Zymomonas mobilis aroC, Chorismate synthase [Q5NLU3]

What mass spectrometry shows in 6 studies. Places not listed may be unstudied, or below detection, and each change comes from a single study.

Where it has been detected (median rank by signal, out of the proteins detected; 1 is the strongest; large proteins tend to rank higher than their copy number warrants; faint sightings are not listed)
- cultured cells	no. 500 of 1500 (6 studies, 420 to 660)

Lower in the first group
- cellobiose-adapted growth vs glucose growth — extracellular fraction (culture supernatant) of Zymomonas mobilis ZM4 expressing Caulobacter crescentus glycosyl hydrolase GH3 — 2.5× (n=3)
- sucrose-adapted growth vs glucose growth — extracellular fraction (culture supernatant) of Zymomonas mobilis ZM4 expressing Caulobacter crescentus glycosyl hydrolase GH3 — 4.6× (n=3)